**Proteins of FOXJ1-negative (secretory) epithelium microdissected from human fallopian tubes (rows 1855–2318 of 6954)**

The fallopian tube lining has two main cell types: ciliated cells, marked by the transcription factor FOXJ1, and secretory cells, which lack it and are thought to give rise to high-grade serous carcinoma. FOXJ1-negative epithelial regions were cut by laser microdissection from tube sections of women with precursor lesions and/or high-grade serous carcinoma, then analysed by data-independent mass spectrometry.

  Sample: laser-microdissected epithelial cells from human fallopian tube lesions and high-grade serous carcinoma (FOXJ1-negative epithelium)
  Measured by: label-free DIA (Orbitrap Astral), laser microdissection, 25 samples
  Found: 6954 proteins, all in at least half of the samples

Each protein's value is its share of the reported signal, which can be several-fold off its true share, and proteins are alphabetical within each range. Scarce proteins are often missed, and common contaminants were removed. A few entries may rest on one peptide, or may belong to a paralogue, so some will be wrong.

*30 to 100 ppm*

| gene | protein |
| --- | --- |
| A1BG | Alpha-1B-glycoprotein |
| AAK1 | AP2-associated protein kinase 1 |
| AARS2 | Alanine--tRNA ligase, mitochondrial |
| ABI2 | Abl interactor 2 |
| ABLIM1 | Actin-binding LIM protein 1 |
| ABR | Active breakpoint cluster region-related protein |
| ACO1 | Cytoplasmic aconitate hydratase |
| ACOX1 | Peroxisomal acyl-coenzyme A oxidase 1 |
| ACSL3 | Fatty acid CoA ligase Acsl3 |
| ACSL5 | Long-chain-fatty-acid--CoA ligase 5 |
| ACSS1 | Acetyl-coenzyme A synthetase 2-like, mitochondrial |
| ADSL | Adenylosuccinate lyase |
| AFG2A | ATPase family gene 2 protein homolog A |
| AGA | N(4)-(beta-N-acetylglucosaminyl)-L-asparaginase |
| AGPAT1 | 1-acyl-sn-glycerol-3-phosphate acyltransferase alpha |
| AHNAK2 | Protein AHNAK2 |
| ALDH3A1 | Aldehyde dehydrogenase, dimeric NADP-preferring |
| ALG5 | Dolichyl-phosphate beta-glucosyltransferase |
| AMPD2 | AMP deaminase 2 |
| ANXA13 | Annexin A13 |
| AP1G1 | AP-1 complex subunit gamma-1 |
| APIP | Methylthioribulose-1-phosphate dehydratase |
| APOA4 | Apolipoprotein A-IV |
| APOB | Apolipoprotein B-100 |
| APPL1 | DCC-interacting protein 13-alpha |
| ARFIP1 | Arfaptin-1 |
| ARHGAP17 | Rho GTPase-activating protein 17 |
| ARHGEF1 | Rho guanine nucleotide exchange factor 1 |
| ARHGEF2 | Rho guanine nucleotide exchange factor 2 |
| ARID1B | AT-rich interactive domain-containing protein 1B |
| ARMCX1 | Armadillo repeat-containing X-linked protein 1 |
| ARPIN | Arpin |
| ASCC3 | Activating signal cointegrator 1 complex subunit 3 |
| ASL | Argininosuccinate lyase |
| ASPSCR1 | Tether containing UBX domain for GLUT4 |
| ATL3 | Atlastin-3 |
| ATP2B1 | Plasma membrane calcium-transporting ATPase 1 |
| ATP5MK | ATP synthase F(0) complex subunit k, mitochondrial |
| ATP6V0A1 | V-type proton ATPase 116 kDa subunit a 1 |
| ATRX | Transcriptional regulator ATRX |
| BDH1 | D-beta-hydroxybutyrate dehydrogenase, mitochondrial |
| BLM | RecQ-like DNA helicase BLM |
| BLOC1S3 | Biogenesis of lysosome-related organelles complex 1 subunit 3 |
| BNIP1 | Vesicle transport protein SEC20 |
| BZW1 | eIF5-mimic protein 2 |
| C11orf68 | UPF0696 protein C11orf68 |
| C1orf87 | Uncharacterized protein C1orf87 |
| CALD1 | Caldesmon |
| CARHSP1 | Calcium-regulated heat-stable protein 1 |
| CASP1 | Caspase-1 |
| CDC42 | Cell division control protein 42 homolog |
| CDH6 | Cadherin-6 |
| CDV3 | Protein CDV3 homolog |
| CELSR1 | Cadherin EGF LAG seven-pass G-type receptor 1 |
| CGGBP1 | CGG triplet repeat-binding protein 1 |
| CGN | Cingulin |
| CHAMP1 | Chromosome alignment-maintaining phosphoprotein 1 |
| CHD1L | Chromodomain-helicase-DNA-binding protein 1-like |
| CHD3 | Chromodomain-helicase-DNA-binding protein 3 |
| CHMP4B | Charged multivesicular body protein 4b |
| CIMAP1B | Ciliary microtubule associated protein 1B |
| CKAP5 | Cytoskeleton-associated protein 5 |
| CKMT1A | Creatine kinase U-type, mitochondrial |
| CLPP | ATP-dependent Clp protease proteolytic subunit, mitochondrial |
| CLPX | ATP-dependent clpX-like chaperone, mitochondrial |
| CLUH | Clustered mitochondria protein homolog |
| CMBL | Carboxymethylenebutenolidase homolog |
| CNOT1 | CCR4-NOT transcription complex subunit 1 |
| CNPY3 | Protein canopy homolog 3 |
| COL9A2 | Collagen alpha-2(IX) chain |
| COPS3 | COP9 signalosome complex subunit 3 |
| COQ8A | Atypical kinase COQ8A, mitochondrial |
| COX5A | Cytochrome c oxidase subunit 5A, mitochondrial |
| COX7C | Cytochrome c oxidase subunit 7C, mitochondrial |
| CPSF2 | Cleavage and polyadenylation specificity factor subunit 2 |
| CPSF3 | Cleavage and polyadenylation specificity factor subunit 3 |
| CPT1A | Carnitine O-palmitoyltransferase 1, liver isoform |
| CRNKL1 | Crooked neck-like protein 1 |
| CST3 | Cystatin-C |
| CSTF2T | Cleavage stimulation factor subunit 2 tau variant |
| CTNNA2 | Catenin alpha-2 |
| CUL5 | Cullin-5 |
| CYP27A1 | Sterol 26-hydroxylase, mitochondrial |
| DARS2 | Aspartate--tRNA ligase, mitochondrial |
| DBR1 | Lariat debranching enzyme |
| DCAKD | Dephospho-CoA kinase domain-containing protein |
| DCN | Decorin |
| DDB2 | DNA damage-binding protein 2 |
| DDX19B | ATP-dependent RNA helicase DDX19B |
| DDX24 | ATP-dependent RNA helicase DDX24 |
| DDX50 | ATP-dependent RNA helicase DDX50 |
| DDX54 | ATP-dependent RNA helicase DDX54 |
| DENND4A | C-myc promoter-binding protein |
| DERPC | Decreased expression in renal and prostate cancer protein |
| DFFA | DNA fragmentation factor subunit alpha |
| DIAPH2 | Protein diaphanous homolog 2 |
| DIDO1 | Death-inducer obliterator 1 |
| DNAI4 | Dynein axonemal intermediate chain 4 |
| DNAJB6 | DnaJ homolog subfamily B member 6 |
| DNAJC17 | DnaJ homolog subfamily C member 17 |
| DNAJC9 | DnaJ homolog subfamily C member 9 |
| DNM3 | Dynamin-3 |
| DPCD | Protein DPCD |
| DPP4 | Dipeptidyl peptidase 4 |
| DTD1 | D-aminoacyl-tRNA deacylase 1 |
| DUSP3 | Dual specificity protein phosphatase 3 |
| DYNC1LI1 | Cytoplasmic dynein 1 light intermediate chain 1 |
| DYNC2H1 | Cytoplasmic dynein 2 heavy chain 1 |
| EAPP | E2F-associated phosphoprotein |
| EBNA1BP2 | Probable rRNA-processing protein EBP2 |
| ECHDC2 | Enoyl-CoA hydratase domain-containing protein 2, mitochondrial |
| ECPAS | Proteasome adapter and scaffold protein ECM29 |
| EDC4 | Enhancer of mRNA-decapping protein 4 |
| EEFSEC | Selenocysteine-specific elongation factor |
| EFL1 | Elongation factor-like GTPase 1 |
| EIF1AY/EIF1AX | Eukaryotic translation initiation factor 1A, Y-chromosomal |
| EIF2A | Eukaryotic translation initiation factor 2A |
| EIF2AK2 | Interferon-induced, double-stranded RNA-activated protein kinase |
| EIF2B4 | Translation initiation factor eIF2B subunit delta |
| EIF4ENIF1 | Eukaryotic translation initiation factor 4E transporter |
| ELP3 | Elongator complex protein 3 |
| EMC8 | ER membrane protein complex subunit 8 |
| EMG1 | Ribosomal RNA small subunit methyltransferase NEP1 |
| EMILIN1 | EMILIN-1 |
| ENDOG | Endonuclease G, mitochondrial |
| ENOPH1 | Enolase-phosphatase E1 |
| ENTPD8 | Ectonucleoside triphosphate diphosphohydrolase 8 |
| ERG28 | Ergosterol biosynthetic protein 28 homolog |
| ERICH3 | Glutamate-rich protein 3 |
| ERLEC1 | Endoplasmic reticulum lectin 1 |
| ETHE1 | Persulfide dioxygenase ETHE1, mitochondrial |
| EXOC3 | Exocyst complex component 3 |
| EXOSC10 | Exosome complex component 10 |
| FAM120B | Constitutive coactivator of peroxisome proliferator-activated receptor gamma |
| FAM98C | Protein FAM98C |
| FBXL8 | F-box/LRR-repeat protein 8 |
| FBXO22 | F-box only protein 22 |
| FBXO3 | F-box only protein 3 |
| FCSK | L-fucose kinase |
| FIBP | Acidic fibroblast growth factor intracellular-binding protein |
| FKBP5 | Peptidyl-prolyl cis-trans isomerase FKBP5 |
| FN1 | Fibronectin |
| FTSJ3 | pre-rRNA 2'-O-ribose RNA methyltransferase FTSJ3 |
| FUBP3 | Far upstream element-binding protein 3 |
| FYTTD1 | UAP56-interacting factor |
| GALNT3 | Polypeptide N-acetylgalactosaminyltransferase 3 |
| GLA | Alpha-galactosidase A |
| GLI4 | Zinc finger protein GLI4 |
| GMFB | Glia maturation factor beta |
| GNAQ | Guanine nucleotide-binding protein G(q) subunit alpha |
| GOLGA2 | Golgin subfamily A member 2 |
| GORASP2 | Golgi reassembly-stacking protein 2 |
| GPD1L | Glycerol-3-phosphate dehydrogenase 1-like protein |
| GPR89A/GPR89B | Golgi pH regulator A |
| GPX4 | Phospholipid hydroperoxide glutathione peroxidase GPX4 |
| GSTM1 | Glutathione S-transferase Mu 1 |
| GTF2B | Transcription initiation factor IIB |
| GXYLT1 | Glucoside xylosyltransferase 1 |
| H1-1 | Histone H1.1 |
| H1-2 | Histone H1.2 |
| H3-3A | Histone H3.3 |
| HAGH | Hydroxyacylglutathione hydrolase, mitochondrial |
| HDHD3 | Haloacid dehalogenase-like hydrolase domain-containing protein 3 |
| HEATR1 | HEAT repeat-containing protein 1 |
| HINT3 | Adenosine 5'-monophosphoramidase HINT3 |
| HMGCL | Hydroxymethylglutaryl-CoA lyase, mitochondrial |
| HNMT | Histamine N-methyltransferase |
| HNRNPLL | Heterogeneous nuclear ribonucleoprotein L-like |
| HSBP1 | Heat shock factor-binding protein 1 |
| HTATSF1 | 17S U2 SnRNP complex component HTATSF1 |
| IDE | Insulin-degrading enzyme |
| IDH3B | Isocitrate dehydrogenase [NAD] subunit beta, mitochondrial |
| IDUA | Alpha-L-iduronidase |
| IFT27 | Intraflagellar transport protein 27 homolog |
| IGF2BP3 | Insulin-like growth factor 2 mRNA-binding protein 3 |
| IGKV4-1 | Immunoglobulin kappa variable 4-1 |
| IGLL5 | Immunoglobulin lambda-like polypeptide 5 |
| IKBKG | NF-kappa-B essential modulator |
| IPO4 | Importin-4 |
| ISCA2 | Iron-sulfur cluster assembly 2 homolog, mitochondrial |
| ITIH2 | Inter-alpha-trypsin inhibitor heavy chain H2 |
| IWS1 | Protein IWS1 homolog |
| KIF2A | Kinesin-like protein KIF2A |
| KRR1 | KRR1 small subunit processome component homolog |
| LAD1 | Ladinin-1 |
| LAMA3 | Laminin subunit alpha-3 |
| LAMB3 | Laminin subunit beta-3 |
| LARP7 | La-related protein 7 |
| LETM1 | Mitochondrial proton/calcium exchanger protein |
| LIMA1 | LIM domain and actin-binding protein 1 |
| LIMS1 | LIM and senescent cell antigen-like-containing domain protein 1 |
| LLGL1 | Lethal(2) giant larvae protein homolog 1 |
| LMAN2L | VIP36-like protein |
| LPCAT3 | Lysophospholipid acyltransferase 5 |
| LRRC1 | Leucine-rich repeat-containing protein 1 |
| LRRC57 | Leucine-rich repeat-containing protein 57 |
| LRRFIP1 | Leucine-rich repeat flightless-interacting protein 1 |
| LSM2 | U6 snRNA-associated Sm-like protein LSm2 |
| LSR | Lipolysis-stimulated lipoprotein receptor |
| LXN | Latexin |
| LZIC | Protein LZIC |
| MAD1L1 | Mitotic spindle assembly checkpoint protein MAD1 |
| MAN2C1 | Alpha-mannosidase 2C1 |
| MAP1A | Microtubule-associated protein 1A |
| MAP2K6 | Dual specificity mitogen-activated protein kinase kinase 6 |
| MAP7 | Ensconsin |
| MCCC1 | Methylcrotonoyl-CoA carboxylase subunit alpha, mitochondrial |
| MCM7 | DNA replication licensing factor MCM7 |
| MDP1 | Magnesium-dependent phosphatase 1 |
| MESD | LRP chaperone MESD |
| MIA2 | Melanoma inhibitory activity protein 2 |
| MICAL3 | [F-actin]-monooxygenase MICAL3 |
| MINK1 | Misshapen-like kinase 1 |
| MIOS | GATOR2 complex protein MIOS |
| MMTAG2 | Multiple myeloma tumor-associated protein 2 |
| MOCS3 | Adenylyltransferase and sulfurtransferase MOCS3 |
| MPI | Mannose-6-phosphate isomerase |
| MRPL11 | Large ribosomal subunit protein uL11m |
| MRPL19 | Large ribosomal subunit protein bL19m |
| MRPL22 | Large ribosomal subunit protein uL22m |
| MRPL37 | Large ribosomal subunit protein mL37 |
| MRPL41 | Large ribosomal subunit protein mL41 |
| MRPL45 | Large ribosomal subunit protein mL45 |
| MRPL58 | Large ribosomal subunit protein mL62 |
| MRPS7 | Small ribosomal subunit protein uS7m |
| MRPS9 | Small ribosomal subunit protein uS9m |
| MSLN | Mesothelin |
| MT-ND6 | NADH-ubiquinone oxidoreductase chain 6 |
| MTA1 | Metastasis-associated protein MTA1 |
| MTCH1 | Mitochondrial carrier homolog 1 |
| MTM1 | Myotubularin |
| MTMR2 | Phosphatidylinositol-3,5-bisphosphate 3-phosphatase MTMR2 |
| MTOR | Serine/threonine-protein kinase mTOR |
| MUC1 | Mucin-1 |
| MYH11 | Myosin-11 |
| MYO1D | Unconventional myosin-Id |
| NAA15 | N-alpha-acetyltransferase 15, NatA auxiliary subunit |
| NAAA | N-acylethanolamine-hydrolyzing acid amidase |
| NAPRT | Nicotinate phosphoribosyltransferase |
| NARS2 | Asparaginyl-tRNA synthetase |
| NAXD | ATP-dependent (S)-NAD(P)H-hydrate dehydratase |
| NBN | Nibrin |
| NCBP1 | Nuclear cap-binding protein subunit 1 |
| NCEH1 | Neutral cholesterol ester hydrolase 1 |
| NCK1 | SH2/SH3 adapter protein NCK1 |
| NCLN | BOS complex subunit NCLN |
| NCSTN | Nicastrin |
| NDUFB1 | NADH dehydrogenase [ubiquinone] 1 beta subcomplex subunit 1 |
| NDUFS6 | NADH dehydrogenase [ubiquinone] iron-sulfur protein 6, mitochondrial |
| NFKB2 | Nuclear factor NF-kappa-B p100 subunit |
| NHLRC2 | NHL repeat-containing protein 2 |
| NHSL3 | NHS-like protein 3 |
| NIPSNAP1 | Protein NipSnap homolog 1 |
| NLRX1 | NLR family member X1 |
| NMNAT1 | Nicotinamide/nicotinic acid mononucleotide adenylyltransferase 1 |
| NOL6 | Nucleolar protein 6 |
| NPEPL1 | Probable aminopeptidase NPEPL1 |
| NPLOC4 | Nuclear protein localization protein 4 homolog |
| NSDHL | Sterol-4-alpha-carboxylate 3-dehydrogenase, decarboxylating |
| NUCB2 | Nucleobindin-2 |
| NUDT16L1 | Tudor-interacting repair regulator protein |
| NUDT3 | Diphosphoinositol polyphosphate phosphohydrolase 1 |
| NUP133 | Nuclear pore complex protein Nup133 |
| NUP188 | Nucleoporin NUP188 |
| NUP37 | Nucleoporin Nup37 |
| NUP50 | Nuclear pore complex protein Nup50 |
| NUP54 | Nucleoporin p54 |
| NUP58 | Nucleoporin p58/p45 |
| NUP62 | Nuclear pore glycoprotein p62 |
| OAS3 | 2'-5'-oligoadenylate synthase 3 |
| ODF2 | Outer dense fiber protein 2 |
| OGFR | Opioid growth factor receptor |
| OPA1 | Dynamin-like GTPase OPA1, mitochondrial |
| P4HA1 | Prolyl 4-hydroxylase subunit alpha-1 |
| PAK2 | Serine/threonine-protein kinase PAK 2 |
| PALM3 | Paralemmin-3 |
| PARP4 | Protein mono-ADP-ribosyltransferase PARP4 |
| PBX1 | Pre-B-cell leukemia transcription factor 1 |
| PCK2 | Phosphoenolpyruvate carboxykinase [GTP], mitochondrial |
| PCNA | Proliferating cell nuclear antigen |
| PCYT2 | Ethanolamine-phosphate cytidylyltransferase |
| PDCD11 | Protein RRP5 homolog |
| PDE12 | 2',5'-phosphodiesterase 12 |
| PDP1 | [Pyruvate dehydrogenase [acetyl-transferring]]-phosphatase 1, mitochondrial |
| PDXP | Chronophin |
| PELP1 | Proline-, glutamic acid- and leucine-rich protein 1 |
| PFDN2 | Prefoldin subunit 2 |
| PGM1 | Phosphoglucomutase-1 |
| PIN4 | Peptidyl-prolyl cis-trans isomerase NIMA-interacting 4 |
| PIP4K2C | Phosphatidylinositol 5-phosphate 4-kinase type-2 gamma |
| PLD3 | 5'-3' exonuclease PLD3 |
| PMPCB | Mitochondrial-processing peptidase subunit beta |
| PNP | Purine nucleoside phosphorylase |
| PNPLA6 | Patatin-like phospholipase domain-containing protein 6 |
| POFUT1 | GDP-fucose protein O-fucosyltransferase 1 |
| POLR1C | DNA-directed RNA polymerases I and III subunit RPAC1 |
| POLR2A | DNA-directed RNA polymerase II subunit RPB1 |
| PPIG | Peptidyl-prolyl cis-trans isomerase G |
| PPIH | Peptidyl-prolyl cis-trans isomerase H |
| PPIL3 | Peptidyl-prolyl cis-trans isomerase-like 3 |
| PPOX | Protoporphyrinogen oxidase |
| PPP2R5D | Serine/threonine-protein phosphatase 2A 56 kDa regulatory subunit delta isoform |
| PPP5C | Serine/threonine-protein phosphatase 5 |
| PRKACA | cAMP-dependent protein kinase catalytic subunit alpha |
| PRKAG1 | 5'-AMP-activated protein kinase subunit gamma-1 |
| PRKCD | Protein kinase C delta type |
| PRKCI | Protein kinase C iota type |
| PRP4K | Serine/threonine-protein kinase PRP4 homolog |
| PRPF3 | U4/U6 small nuclear ribonucleoprotein Prp3 |
| PRPSAP2 | Phosphoribosyl pyrophosphate synthase-associated protein 2 |
| PRRC2A | Protein PRRC2A |
| PSMB4 | Proteasome subunit beta type-4 |
| PSMG1 | Proteasome assembly chaperone 1 |
| PTCD3 | Small ribosomal subunit protein mS39 |
| PTGES2 | Prostaglandin E synthase 2 |
| PTGFRN | Prostaglandin F2 receptor negative regulator |
| PTMS | Parathymosin |
| PTPRF | Receptor-type tyrosine-protein phosphatase F |
| PXDN | Peroxidasin homolog |
| PYGL | Glycogen phosphorylase, liver form |
| RAB25 | Ras-related protein Rab-25 |
| RAB3GAP1 | Rab3 GTPase-activating protein catalytic subunit |
| RAB8A | Ras-related protein Rab-8A |
| RABIF | Guanine nucleotide exchange factor MSS4 |
| RABL3 | Rab-like protein 3 |
| RAD23A | UV excision repair protein RAD23 homolog A |
| RBM15 | RNA-binding protein 15 |
| RBM17 | Splicing factor 45 |
| RBM27 | RNA-binding protein 27 |
| RBM34 | RNA-binding protein 34 |
| RBPMS | RNA-binding protein with multiple splicing |
| RCL1 | RNA 3'-terminal phosphate cyclase-like protein |
| RDH14 | Retinol dehydrogenase 14 |
| RFC4 | Replication factor C subunit 4 |
| RHPN1 | Rhophilin-1 |
| RNF20 | E3 ubiquitin-protein ligase BRE1A |
| ROCK2 | Rho-associated protein kinase 2 |
| RPIA | Ribose-5-phosphate isomerase |
| RPS6KA3 | Ribosomal protein S6 kinase alpha-3 |
| RRP1 | Ribosomal RNA processing protein 1 homolog A |
| RRP12 | RRP12-like protein |
| RSPH1 | Radial spoke head 1 homolog |
| RTCA | RNA 3'-terminal phosphate cyclase |
| RTF1 | RNA polymerase-associated protein RTF1 homolog |
| RUSF1 | RUS family member 1 |
| S100A6 | Protein S100-A6 |
| SART1 | U4/U6.U5 tri-snRNP-associated protein 1 |
| SCAF4 | SR-related and CTD-associated factor 4 |
| SCAMP2 | Secretory carrier-associated membrane protein 2 |
| SCFD1 | Sec1 family domain-containing protein 1 |
| SCRN1 | Secernin-1 |
| SCRN2 | Secernin-2 |
| SEC13 | Protein SEC13 homolog |
| SEC61A1 | Protein transport protein Sec61 subunit alpha isoform 1 |
| SEH1L | Nucleoporin SEH1 |
| SELENOH | Selenoprotein H |
| SERPINB9 | Serpin B9 |
| SF3A2 | Splicing factor 3A subunit 2 |
| SFXN2 | Sideroflexin-2 |
| SH3BGRL2 | SH3 domain-binding glutamic acid-rich-like protein 2 |
| SH3GL1 | Endophilin-A2 |
| SHFL | Shiftless antiviral inhibitor of ribosomal frameshifting protein |
| SHTN1 | Shootin-1 |
| SIN3A | Paired amphipathic helix protein Sin3a |
| SIRT5 | NAD-dependent protein deacylase sirtuin-5, mitochondrial |
| SKIC2 | Superkiller complex protein 2 |
| SKIC3 | Superkiller complex protein 3 |
| SLC1A5 | Neutral amino acid transporter B(0) |
| SLC27A2 | Long-chain fatty acid transport protein 2 |
| SLC30A9 | Proton-coupled zinc antiporter SLC30A9, mitochondrial |
| SLC3A2 | Amino acid transporter heavy chain SLC3A2 |
| SLC67A1 | Solute carrier family 67 member A1 |
| SMAD5 | Mothers against decapentaplegic homolog 5 |
| SMAP2 | Stromal membrane-associated protein 2 |
| SMARCA2 | SWI/SNF-related matrix-associated actin-dependent regulator of chromatin subfamily A member 2 |
| SMARCC2 | SWI/SNF complex subunit SMARCC2 |
| SMIM20 | Small integral membrane protein 20 |
| SNRNP27 | U4/U6.U5 small nuclear ribonucleoprotein 27 kDa protein |
| SNX1 | Sorting nexin-1 |
| SORBS2 | Sorbin and SH3 domain-containing protein 2 |
| SOX3 | Transcription factor SOX-3 |
| SPCS2 | Signal peptidase complex subunit 2 |
| SPRYD4 | SPRY domain-containing protein 4 |
| SRP72 | Signal recognition particle subunit SRP72 |
| SRSF10 | Serine/arginine-rich splicing factor 10 |
| SRSF2 | Serine/arginine-rich splicing factor 2 |
| ST14 | Suppressor of tumorigenicity 14 protein |
| STAG1 | Cohesin subunit SA-1 |
| STAT5A | Signal transducer and activator of transcription 5A |
| STAU1 | Double-stranded RNA-binding protein Staufen homolog 1 |
| STEAP3 | Metalloreductase STEAP3 |
| STK24 | Serine/threonine-protein kinase 24 |
| STRBP | Spermatid perinuclear RNA-binding protein |
| STX5 | Syntaxin-5 |
| STXBP2 | Syntaxin-binding protein 2 |
| SUCLA2 | Succinate--CoA ligase [ADP-forming] subunit beta, mitochondrial |
| SUGP2 | SURP and G-patch domain-containing protein 2 |
| SUN1 | SUN domain-containing protein 1 |
| SUPT5H | Transcription elongation factor SPT5 |
| SUPT6H | Transcription elongation factor SPT6 |
| SURF4 | Surfeit locus protein 4 |
| SWAP70 | Switch-associated protein 70 |
| TBC1D5 | TBC1 domain family member 5 |
| TBC1D9B | TBC1 domain family member 9B |
| TBCB | Tubulin-folding cofactor B |
| TBCD | Tubulin-specific chaperone D |
| TCIRG1 | V-type proton ATPase 116 kDa subunit a 3 |
| TEKT2 | Tektin-2 |
| TEX264 | Testis-expressed protein 264 |
| TEX44 | Testis-expressed protein 44 |
| THOC3 | THO complex subunit 3 |
| TIMM13 | Mitochondrial import inner membrane translocase subunit Tim13 |
| TM9SF3 | Transmembrane 9 superfamily member 3 |
| TMA16 | Translation machinery-associated protein 16 |
| TMEM123 | Porimin |
| TMEM192 | Transmembrane protein 192 |
| TMEM63A | Mechanosensitive cation channel TMEM63A |
| TMEM68 | DGAT1/2-independent enzyme synthesizing storage lipids |
| TOMM20 | Mitochondrial import receptor subunit TOM20 homolog |
| TOMM6 | Mitochondrial import receptor subunit TOM6 homolog |
| TP53I3 | Quinone oxidoreductase PIG3 |
| TPM2 | Tropomyosin beta chain |
| TPP2 | Tripeptidyl-peptidase 2 |
| TPPP | Tubulin polymerization-promoting protein |
| TRAPPC3 | Trafficking protein particle complex subunit 3 |
| TRBJ1-3 | T cell receptor beta joining 1-3 |
| TRIM22 | E3 ubiquitin-protein ligase TRIM22 |
| TRIP6 | Thyroid receptor-interacting protein 6 |
| TRMT10C | tRNA methyltransferase 10 homolog C |
| TRMT112 | Multifunctional methyltransferase subunit TRM112-like protein |
| TRMT5 | tRNA (guanine(37)-N(1))-methyltransferase |
| TRNT1 | CCA tRNA nucleotidyltransferase 1, mitochondrial |
| TSNAX | Translin-associated protein X |
| TTC1 | Tetratricopeptide repeat protein 1 |
| TWF1 | Twinfilin-1 |
| TWF2 | Twinfilin-2 |
| UBAP2L | Ubiquitin-associated protein 2-like |
| UBL4A | Ubiquitin-like protein 4A |
| UBLCP1 | Ubiquitin-like domain-containing CTD phosphatase 1 |
| UBXN11 | UBX domain-containing protein 11 |
| UFC1 | Ubiquitin-fold modifier-conjugating enzyme 1 |
| USP10 | Ubiquitin carboxyl-terminal hydrolase 10 |
| USP11 | Ubiquitin carboxyl-terminal hydrolase 11 |
| USP39 | Ubiquitin carboxyl-terminal hydrolase 39 |
| USP9X | Ubiquitin carboxyl-terminal hydrolase 9X |
| VAC14 | Protein VAC14 homolog |
| VEZF1 | Vascular endothelial zinc finger 1 |
| VWA2 | von Willebrand factor A domain-containing protein 2 |
| WASL | Actin nucleation-promoting factor WASL |
| WBP11 | WW domain-binding protein 11 |
| WDFY1 | WD repeat and FYVE domain-containing protein 1 |
| WDR11 | WD repeat-containing protein 11 |
| WDR48 | WD repeat-containing protein 48 |
| WDR81 | WD repeat-containing protein 81 |
| WIPF2 | WAS/WASL-interacting protein family member 2 |
| XPOT | Exportin-T |
| YARS1 | Tyrosine--tRNA ligase, cytoplasmic |
| YBX3 | Y-box-binding protein 3 |
| YES1 | Tyrosine-protein kinase Yes |
| YTHDC1 | YTH domain-containing protein 1 |
| ZC3HAV1 | Zinc finger CCCH-type antiviral protein 1 |
| ZFR | Zinc finger RNA-binding protein |
| ZFYVE19 | Abscission/NoCut checkpoint regulator |
| ZHX2 | Zinc fingers and homeoboxes protein 2 |